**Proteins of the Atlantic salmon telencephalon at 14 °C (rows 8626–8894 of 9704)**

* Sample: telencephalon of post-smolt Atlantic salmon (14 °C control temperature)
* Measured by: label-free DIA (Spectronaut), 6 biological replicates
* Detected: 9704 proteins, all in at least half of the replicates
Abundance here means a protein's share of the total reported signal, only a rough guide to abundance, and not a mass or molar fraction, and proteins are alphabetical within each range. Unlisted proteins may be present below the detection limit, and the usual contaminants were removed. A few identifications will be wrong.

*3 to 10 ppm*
* 3HAO (3-hydroxyanthranilate 3,4-dioxygenase) [B5XFJ9]
* acss3 (propionate--CoA ligase) [A0A1S3N0B8]
* adcy9 (Adenylate cyclase type 9 isoform X1) [A0A1S3S181]
* adgrl3 (Latrophilin-3 isoform X1) [A0A1S3N7A5]
* afap1l2 (Actin filament-associated protein 1-like 2 isoform X1) [A0A1S3NH54]
* alkbh6 (Alpha-ketoglutarate-dependent dioxygenase alkB homolog 6 isoform X1) [A0A1S3LNM3]
* ankrd29 (Ankyrin repeat domain 29) [B5DGA6]
* ano5 (Anoctamin) [A0A1S3PDV6]
* apc (Adenomatous polyposis coli protein isoform X1) [A0A1S3KSN6]
* arid1b (AT-rich interactive domain-containing protein 1B isoform X1) [A0A1S3S7L9]
* armc4 (Armadillo repeat-containing protein 4) [A0A1S3NCY0]
* atxn10 (Ataxin-10) [A0A1S3MYN3]
* bbs2 (Bardet-Biedl syndrome 2 protein homolog) [Q0H927]
* bphl (Valacyclovir hydrolase isoform X1) [A0A1S3KK53]
* cabin1 (Calcineurin-binding protein cabin-1 isoform X1) [A0A1S3PIB4]
* ccd82 (Coiled-coil domain-containing protein 82 isoform X1) [A0A1S3RIC4]
* CD027 (C4orf27 homolog) [B5XGT7]
* cercam (Probable inactive glycosyltransferase 25 family member 3) [A0A1S3KR32]
* clcn6 (Chloride channel protein) [A0A1S3LM94]
* cmpk2 (UMP-CMP kinase 2, mitochondrial) [A0A1S2WYT7]
* CNPY4 (Canopy 4) [C0HAN8]
* CO8G (Complement component C8 gamma chain) [B9EM38]
* coch (Cochlin) [A0A1S3RD16]
* cpne4 (Copine-4 isoform X1) [A0A1S3Q157]
* CRLF3 (Cytokine receptor-like factor 3) [C0H9W8]
* cssa04h17orf85 (Nuclear cap-binding protein subunit 3) [A0A1S3RHA6]
* CTBP2 (C-terminal-binding protein 2) [C0HBJ7]
* ddx52 (ATP-dependent RNA helicase) [A0A1S3L331]
* dhx35 (RNA helicase) [A0A1S3LGR5]
* DJC17 (DnaJ homolog subfamily C member 17) [B9EQ16]
* dolk (dolichol kinase) [A0A1S3M3P9]
* DPCD (Protein DPCD) [B9END3]
* DPOD1 (DNA polymerase) [C0HA77]
* elmo1 (Engulfment and cell motility protein 1 isoform X1) [A0A1S3Q1Y2]
* evi5 (Ecotropic viral integration site 5 protein homolog isoform X1) [A0A1S3KJS9]
* fam63b (Ubiquitin carboxyl-terminal hydrolase) [A0A1S3KUM1]
* GALT2 (Polypeptide N-acetylgalactosaminyltransferase) [C0HA92]
* gatsl3 (GATS-like protein 3) [A0A1S3PGH8]
* glt8d1 (Glycosyltransferase 8 domain-containing protein 1 isoform X1) [A0A1S3P3P6]
* GNA1 (Glucosamine 6-phosphate N-acetyltransferase) [B5X977]
* gpam (Glycerol-3-phosphate acyltransferase 1, mitochondrial) [A0A1S3NG46]
* gtf2f1 (Transcription initiation factor IIF subunit alpha) [A0A1S3S359]
* I2BP1 (Interferon regulatory factor 2-binding protein 1) [C0H9L4]
* ift46 (Intraflagellar transport protein 46 homolog) [A0A1S3LPZ5]
* ift52 (Intraflagellar transport protein 52 homolog) [A0A1S3P2E6]
* ints8 (Integrator complex subunit 8 isoform X1) [A0A1S3PXD5]
* kiaa2013 (Uncharacterized protein KIAA2013 homolog) [A0A1S3MEH4]
* LOC100194676 (Set1/Ash2 histone methyltransferase complex subunit ASH2 isoform X1) [A0A1S3LTY4]
* LOC100286410 (Collagen alpha-1(II) chain isoform X1) [A0A1S3MCU3]
* LOC100380707 (ubiquitinyl hydrolase 1) [A0A1S3LBW0]
* LOC106560231 (Ubiquitin carboxyl-terminal hydrolase 24-like isoform X1) [A0A1S3KIE4]
* LOC106560364 (Phosphatase and actin regulator) [A0A1S3KK34]
* LOC106560600 (Rho guanine nucleotide exchange factor 18-like isoform X1) [A0A1S3KKI8]
* LOC106560748 (Unconventional myosin-IXa-like isoform X1) [A0A1S3KLD3]
* LOC106560854 (RING finger and SPRY domain-containing protein 1-like) [A0A1S3KM27]
* LOC106561098 (Lactadherin-like isoform X1) [A0A1S3KPF9]
* LOC106562136 (Ubiquitin-conjugating enzyme E2 Q2-like isoform X1) [A0A1S3KUD4]
* LOC106562233 (Transcriptional repressor CTCF-like isoform X1) [A0A1S3KUR2]
* LOC106562562 (Uncharacterized protein KIAA0895-like) [A0A1S3KWD4]
* LOC106562943 (Dedicator of cytokinesis protein 1-like) [A0A1S3KY14]
* LOC106563257 (Protein PRRC2B-like isoform X1) [A0A1S3L0R5]
* LOC106563260 (Nuclear pore complex protein Nup214-like isoform X1) [A0A1S3KZN5]
* LOC106563774 (Claudin) [A0A1S3L2R6]
* LOC106564542 (Activating transcription factor 7-interacting protein 1-like isoform X1) [A0A1S3L594]
* LOC106564676 (Syntaxin-8-like) [A0A1S3L5W4]
* LOC106564724 (protein kinase C) [A0A1S3L7N4]
* LOC106564822 (Protein dpy-30 homolog isoform X1) [A0A1S3L6Y5]
* LOC106564832 (Nidogen-1-like) [A0A1S3L701]
* LOC106565221 (Disks large-associated protein 4-like isoform X1) [A0A1S3LAR3]
* LOC106565420 (Adiponectin receptor protein 1-like) [A0A1S3LAM0]
* LOC106565674 (Interferon regulatory factor 6-like isoform X1) [A0A1S3LC27]
* LOC106565731 (Serine/threonine-protein phosphatase 4 regulatory subunit 2-B-like isoform X1) [A0A1S3LDR8]
* LOC106566180 (Collagen alpha-1(II) chain-like) [A0A1S3LG75]
* LOC106566460 (Ubiquitin carboxyl-terminal hydrolase 19-like isoform X1) [A0A1S3LGN1]
* LOC106566671 (Tight junction protein ZO-2-like isoform X1) [A0A1S3LHU2]
* LOC106566882 (Gamma-aminobutyric acid receptor subunit delta-like isoform X1) [A0A1S3LIU7]
* LOC106566903 (V-set and transmembrane domain-containing protein 2-like protein) [A0A1S3LJD3]
* LOC106566909 (Complement receptor type 2-like isoform X1) [A0A1S3LKC3]
* LOC106567079 (Arf-GAP with GTPase, ANK repeat and PH domain-containing protein 1-like isoform X1) [A0A1S3LKC2]
* LOC106567143 (von Willebrand factor A domain-containing protein 5B1-like) [A0A1S3LKT5]
* LOC106567235 (G-patch domain and KOW motifs-containing protein) [A0A1S3LLA5]
* LOC106567292 (Niban-like protein 1) [A0A1S3LLR2]
* LOC106567479 (Histone-lysine N-methyltransferase EHMT1-like isoform X1) [A0A1S3LNV7]
* LOC106567863 (Ribonucleoside-diphosphate reductase) [A0A1S3LQR4]
* LOC106568005 (Nucleolar protein 16) [A0A1S3LRK4]
* LOC106568185 (PDZ and LIM domain protein 5-like isoform X1) [A0A1S3LSH1]
* LOC106568293 (CAP-Gly domain-containing linker protein 1-like isoform X1) [A0A1S3LSP9]
* LOC106568322 (Protein transport protein Sec31A-like isoform X1) [A0A1S3LTY8]
* LOC106569045 (25-hydroxycholesterol 7-alpha-hydroxylase) [A0A1S3LXU9]
* LOC106569186 (Laminin subunit alpha-3-like isoform X1) [A0A1S3LXZ7]
* LOC106569208 (Collagen alpha-1(XVIII) chain-like isoform X1) [A0A1S3LYP9]
* LOC106569298 (Disabled homolog 1-like isoform X1) [A0A1S3LYN4]
* LOC106569317 (RING-type E3 ubiquitin transferase) [A0A1S3R681]
* LOC106569475 (Abhydrolase domain-containing protein 4-like isoform X1) [A0A1S3LZV7]
* LOC106569521 (Semaphorin-4E-like) [A0A1S3M054]
* LOC106569542 (Spindlin-W-like) [A0A1S3LZW5]
* LOC106569543 (Potassium/sodium hyperpolarization-activated cyclic nucleotide-gated channel 2-like) [A0A1S3M0C4]
* LOC106569610 (Caytaxin-like isoform X1) [A0A1S3M0A7]
* LOC106569683 (Mitochondrial coenzyme A transporter SLC25A42) [A0A1S3M120]
* LOC106570019 (Zinc finger MYM-type protein 4-like isoform X1) [A0A1S3M2R7]
* LOC106570428 (Protein HGH1 homolog) [A0A1S3M5I5]
* LOC106570619 (Calcium-binding mitochondrial carrier protein SCaMC-2 isoform X1) [A0A1S3M5M3]
* LOC106570918 (Sorting nexin-18-like isoform X1) [A0A1S3M7P2]
* LOC106571015 (Sorting nexin-17) [A0A1S3M7F5]
* LOC106571129 (Uncharacterized protein si:dkey-1h6.8) [A0A1S3M7V6]
* LOC106571302 (Nucleoporin Nup43-like) [A0A1S3M916]
* LOC106571494 (Protein SOGA3-like) [A0A1S3MAX8]
* LOC106572778 (Polypyrimidine tract-binding protein 3-like) [A0A1S3MHQ8]
* LOC106572895 (Carbonic anhydrase 6-like) [A0A1S3MID0]
* LOC106573524 (Inosine-5'-monophosphate dehydrogenase) [A0A1S3MLX1]
* LOC106573694 (Cirhin-like isoform X1) [A0A1S3MNN5]
* LOC106573918 (Interferon-induced protein 44-like isoform X1) [A0A1S3MP07]
* LOC106574066 (Polypyrimidine tract-binding protein 1-like isoform X1) [A0A1S3MQI6]
* LOC106574638 (Type I inositol 3,4-bisphosphate 4-phosphatase-like) [A0A1S3MSE6]
* LOC106574719 (Paraspeckle component 1) [A0A1S3MSY4]
* LOC106575778 (glycerol kinase) [A0A1S3MXX1]
* LOC106576296 (FYVE, RhoGEF and PH domain-containing protein 6-like) [A0A1S3N0A7]
* LOC106576653 (Glutamate receptor-interacting protein 1-like) [A0A1S3N1L7]
* LOC106577050 (Wings apart-like protein homolog isoform X1) [A0A1S3N4G8]
* LOC106577597 (tRNA methyltransferase 10 homolog A) [A0A1S3N6Z3]
* LOC106577793 (Kin of IRRE-like protein 1 isoform X1) [A0A1S3RYE5]
* LOC106578494 (Holocytochrome c-type synthase) [A0A1S3NBP0]
* LOC106578640 (X-ray repair cross-complementing protein 5-like) [A0A1S3NCE0]
* LOC106578665 (Protein scribble homolog isoform X1) [A0A1S3NDJ4]
* LOC106578867 (WD repeat domain phosphoinositide-interacting protein 3-like) [A0A1S3NEB5]
* LOC106579097 (MAGUK p55 subfamily member 3-like isoform X1) [A0A1S3NFD2]
* LOC106579509 (Wiskott-Aldrich syndrome protein family member) [A0A1S3NIC4]
* LOC106579837 (Vinexin-like isoform X1) [A0A1S3NJY3]
* LOC106580083 (Protein prune homolog 2) [A0A1S3NL91]
* LOC106580148 (Protein FAM172A-like isoform X1) [A0A1S3NM96]
* LOC106580156 (Drebrin-like protein B) [A0A1S3NLT2]
* LOC106580171 (Glutamate receptor) [A0A1S3NLW5]
* LOC106580173 (RING-type E3 ubiquitin transferase) [A0A1S3NLY0]
* LOC106580174 (Synaptotagmin-11-like) [A0A1S3NLX9]
* LOC106580777 (Gem-associated protein 4-like) [A0A1S3NR24]
* LOC106580865 (Zinc finger CCCH domain-containing protein 4-like) [A0A1S3NRK9]
* LOC106581020 (Serine protease K12H4.7) [A0A1S3NRW9]
* LOC106581186 (Dual specificity protein phosphatase 14-like) [A0A1S3NT26]
* LOC106581345 (Protocadherin Fat 3-like) [A0A1S3NTU2]
* LOC106581519 (Small G protein signaling modulator 2-like) [A0A1S3NV17]
* LOC106581761 (Neurabin-1-like isoform X1) [A0A1S3NW89]
* LOC106581973 (DCN1-like protein) [A0A1S3NXS1]
* LOC106582138 (Synaptotagmin-like protein 5 isoform X1) [A0A1S3NYC1]
* LOC106582230 (Arylsulfatase D-like isoform X1) [A0A1S3NYW2]
* LOC106582256 (Traf2 and NCK-interacting protein kinase-like isoform X1) [A0A1S3NZA4]
* LOC106582299 (Unconventional myosin-Ib-like isoform X1) [A0A1S3NZK5]
* LOC106582637 (non-specific serine/threonine protein kinase) [A0A1S3P1I2]
* LOC106582750 (RNA-binding protein 5-B-like isoform X1) [A0A1S3P1V2]
* LOC106582936 (Inter-alpha-trypsin inhibitor heavy chain H3-like isoform X1) [A0A1S3P3C3]
* LOC106583030 (Membrane-associated guanylate kinase, WW and PDZ domain-containing protein 1-like isoform X1) [A0A1S3P3W7]
* LOC106583145 (Collagen alpha-1(VII) chain-like) [A0A1S3P4I9]
* LOC106583209 (Selenocysteine-specific elongation factor-like isoform X1) [A0A1S3P4N2]
* LOC106583364 (Transketolase-like) [A0A1S3P5V3]
* LOC106583647 (Ral GTPase-activating protein subunit beta-like isoform X1) [A0A1S3P7F1]
* LOC106584072 (Desmoplakin-like isoform X1) [A0A1S3PA05]
* LOC106584146 (BMP/retinoic acid-inducible neural-specific protein 3-like) [A0A1S3PA80]
* LOC106584179 (Protein SZT2-like isoform X1) [A0A1S3PAM3]
* LOC106584316 (Sulfhydryl oxidase) [A0A1S3PBL0]
* LOC106584835 (Stimulated by retinoic acid gene 6 protein homolog) [A0A1S3PE65]
* LOC106585118 (Vesicle-associated membrane protein 8-like isoform X2) [A0A1S3PFQ6]
* LOC106585214 (Syntaxin-binding protein 1-like isoform X1) [A0A1S3PGB1]
* LOC106585350 (Annexin) [A0A1S3PH49]
* LOC106585518 (Coiled-coil domain-containing protein 92-like) [A0A1S3PI32]
* LOC106586213 (Lupus La protein homolog B-like) [A0A1S3PM31]
* LOC106586391 (Integrin beta) [A0A1S3PP81]
* LOC106586901 (Nucleoporin NUP53) [A0A1S3PR00]
* LOC106586912 (Integrin alpha-V-like) [A0A1S3PR19]
* LOC106587861 (Uveal autoantigen with coiled-coil domains and ankyrin repeats protein-like) [A0A1S3PWD1]
* LOC106587868 (Mortality factor 4-like protein 1 isoform X1) [B9ENI7]
* LOC106588197 (Eomesodermin-like) [A0A1S3PYZ9]
* LOC106588219 (Protein PRRC2A-like isoform X1) [A0A1S3PXN4]
* LOC106588707 (Serine/threonine-protein phosphatase 1 regulatory subunit 10) [A0A1S3Q0G8]
* LOC106588804 (SWI/SNF complex subunit SMARCC1-like) [A0A1S3Q2T2]
* LOC106588960 (Gamma-aminobutyric acid type B receptor subunit 2-like) [A0A1S3Q240]
* LOC106589039 (Protein 4.1-like isoform X1) [A0A1S3Q2J8]
* LOC106589106 (Disks large-associated protein 3-like) [A0A1S3Q2V2]
* LOC106589502 (Protein outspread-like isoform X1) [A0A1S3Q4W7]
* LOC106590111 (Disks large-associated protein 1-like isoform X1) [A0A1S3Q867]
* LOC106590278 (Amine oxidase) [A0A1S3Q9D2]
* LOC106590669 (Retinol dehydrogenase 10-A-like) [A0A1S3QBD4]
* LOC106591132 (Poly(U)-binding-splicing factor PUF60-like) [A0A1S3QCW8]
* LOC106591284 (Coiled-coil and C2 domain-containing protein 1B-like) [A0A1S3QDB1]
* LOC106591384 (Plasma membrane calcium-transporting ATPase 3-like) [A0A1S3QDL2]
* LOC106591551 (Microfibril-associated glycoprotein 4-like) [A0A1S3QFM1]
* LOC106592162 (Tyrosine-protein kinase receptor) [A0A1S3QG40]
* LOC106592210 (WW domain-binding protein 4-like) [A0A1S3QG77]
* LOC106592565 (Voltage-dependent P/Q-type calcium channel subunit alpha-1A-like) [A0A1S3QH76]
* LOC106592925 (Cilia- and flagella-associated protein 300) [A0A1S3QIC3]
* LOC106593708 (E3 ubiquitin-protein ligase RBBP6-like) [A0A1S3QLB8]
* LOC106594676 (Pre-mRNA 3'-end-processing factor FIP1-like) [A0A1S3QNK1]
* LOC106594836 (Uncharacterized protein LOC106594836) [A0A1S3QNR1]
* LOC106594904 (Zinc fingers and homeoboxes protein 1-like) [A0A1S3QNX3]
* LOC106596415 (TRPM8 channel-associated factor homolog) [A0A1S3QSY4]
* LOC106597282 (Leucine-rich repeat-containing protein 16A-like) [A0A1S3QV13]
* LOC106599357 (E3 ubiquitin-protein ligase RNF31-like isoform X1) [A0A1S3R2S8]
* LOC106599535 (PERQ amino acid-rich with GYF domain-containing protein 2-like isoform X1) [A0A1S3R364]
* LOC106600218 (Protein-glutamine gamma-glutamyltransferase K-like) [A0A1S3R3S4]
* LOC106601002 (Protein phosphatase 1 regulatory subunit 1B-like) [A0A1S3R990]
* LOC106601094 (Protein shisa-9B-like isoform X1) [A0A1S3R9E9]
* LOC106601134 (CTAGE family member 5-like isoform X1) [A0A1S3R9Z4]
* LOC106601165 (Myosin-10-like) [A0A1S3R9R3]
* LOC106601583 (THAP domain-containing protein 1) [A0A1S3RAH6]
* LOC106601810 (Transducin beta-like protein 3) [A0A1S3RD44]
* LOC106601946 (Claudin) [A0A1S3RBX9]
* LOC106602049 (Stonustoxin subunit beta-like) [A0A1S3RC89]
* LOC106602776 (NAD(P)(+)--arginine ADP-ribosyltransferase) [A0A1S3RFN6]
* LOC106602888 (Uncharacterized protein LOC106602888) [A0A1S3RGA0]
* LOC106602907 (Transcription elongation factor spt6) [A0A1S3RGG1]
* LOC106602908 (Stromal cell-derived factor 2-like) [A0A1S3RHP7]
* LOC106602915 (non-specific serine/threonine protein kinase) [A0A1S3RHY7]
* LOC106603378 (Cohesin subunit SA) [A0A1S3RJL3]
* LOC106603443 (Syntaxin-binding protein 5-like isoform X1) [A0A1S3RLD0]
* LOC106603631 (Myb-binding protein 1A-like protein) [A0A1S3RMR3]
* LOC106604078 (Uracil phosphoribosyltransferase homolog) [A0A1S3RQE7]
* LOC106604089 (Magnesium transporter protein 1-like) [A0A1S3RNN7]
* LOC106604213 (Pre-mRNA-splicing factor SLU7) [A0A1S3RQN4]
* LOC106604383 (Uncharacterized protein) [A0A1S3RQ88]
* LOC106604750 (Ensconsin-like isoform X1) [A0A1S3RSC8]
* LOC106605019 (Cysteine sulfinic acid decarboxylase-like) [A0A1S3RTZ1]
* LOC106605397 (receptor protein-tyrosine kinase) [A0A1S3RW10]
* LOC106606533 (Transportin-2) [A0A1S3S1I4]
* LOC106606768 (Voltage-dependent P/Q-type calcium channel subunit alpha-1A-like) [A0A1S3S2H6]
* LOC106606979 (THO complex subunit 4-like) [A0A1S3S3N8]
* LOC106607498 (Protein CASC3) [A0A1S3S6L6]
* LOC106607874 (CD2-associated protein-like isoform X1) [A0A1S3S8Y3]
* LOC106608202 (Brain-enriched guanylate kinase-associated protein-like isoform X1) [A0A1S3SAY2]
* LOC106608613 (Protein transport protein Sec24D-like isoform X1) [A0A1S3SCP9]
* LOC106609163 (Lymphoid-restricted membrane protein-like) [A0A1S3SFK2]
* LOC106609517 (Sodium-coupled neutral amino acid transporter 2-like isoform X1) [A0A1S3SHT6]
* LOC106609939 (Protocadherin Fat 1-like isoform X1) [A0A1S3SJD6]
* LOC106610178 (Lipopolysaccharide-responsive and beige-like anchor protein) [A0A1S3SKH5]
* LOC106611125 (Apolipoprotein B-100-like) [A0A1S3SQ44]
* LOC106611581 (Teneurin-3-like isoform X1) [A0A1S3SSV2]
* LOC106611934 (Lysine-specific demethylase) [A0A1S3SUR9]
* LOC106611992 (Fragile X mental retardation protein 1 homolog A-like isoform X1) [A0A1S3SV50]
* LOC106612036 (Calcium uptake protein 3, mitochondrial-like isoform X1) [A0A1S3SVE0]
* LOC106612728 (Transmembrane protease serine 13-like) [A0A1S3SZ94]
* LOC106613206 (Cytoplasmic dynein 2 heavy chain 1-like) [A0A1S3T286]
* LOC106613214 (Cytoplasmic dynein 2 heavy chain 1-like) [A0A1S3T2A8]
* LOC106613316 (DNA-binding protein SATB) [A0A1S3T2R1]
* LOC106613490 (Arf-GAP with coiled-coil, ANK repeat and PH domain-containing protein) [A0A1S3T3T0]
* LOC106613903 (Torsin-1A-like) [A0A1S3T6A2]
* LOC106613935 (Kininogen-1-like) [A0A1S3T6N2]
* mcm7 (DNA replication licensing factor MCM7) [A0A1S3RQL9]
* mef2d (Myocyte-specific enhancer factor 2D isoform X1) [A0A1S3NQP1]
* mettl16 (U6 small nuclear RNA (adenine-(43)-N(6))-methyltransferase) [A0A1S3SZC4]
* mfap2 (Microfibrillar-associated protein 2 isoform X1) [A0A1S3P472]
* MOL2A (MOB kinase activator 3A-like) [B5X7L1]
* mta (Metallothionein A) [P68504]
* NAT5 (N-acetyltransferase 5) [B5XAE3]
* neil1 (Endonuclease 8-like 1 isoform X1) [A0A1S3PE75]
* nhsl2 (NHS-like protein 2 isoform X1) [A0A1S3SF06]
* nisch (Nischarin) [A0A1S3P8H8]
* nmd3 (60S ribosomal export protein NMD3) [B5X2Y5]
* nol6 (Nucleolar protein 6) [A0A1S3PJS3]
* otof (Otoferlin isoform X1) [A0A1S3MBV1]
* plekha1 (Pleckstrin homology domain-containing family A member 1 isoform X1) [A0A1S3NEJ6]
* ppcdc (Phosphopantothenoylcysteine decarboxylase) [A0A1S3PE40]
* RM14 (39S ribosomal protein L14, mitochondrial) [B5XBV7]
* rtca (RNA 3'-terminal-phosphate cyclase (ATP)) [A0A1S3MNV3]
* S7A6O (Probable RNA polymerase II nuclear localization protein SLC7A6OS) [B9ENJ5]
* SH3L1 (SH3 domain-binding glutamic acid-rich-like protein) [B9ENH0]
* slc4a1ap (Kanadaptin) [A0A1S3SMB9]
* TCEA1 (Transcription elongation factor) [B9EMK7]
* TCOF (Treacle protein) [B5X5V7]
* tdp2 (Tyrosyl-DNA phosphodiesterase 2 isoform X1) [A0A1S3M6A6]
* trmt13 (tRNA:m(4)X modification enzyme TRM13) [A0A1S3MP39]
* ttll12 (Tubulin--tyrosine ligase-like protein 12 isoform X1) [A0A1S3MZF7]
* ubr7 (E3 ubiquitin-protein ligase UBR7 isoform X1) [A0A1S3MB48]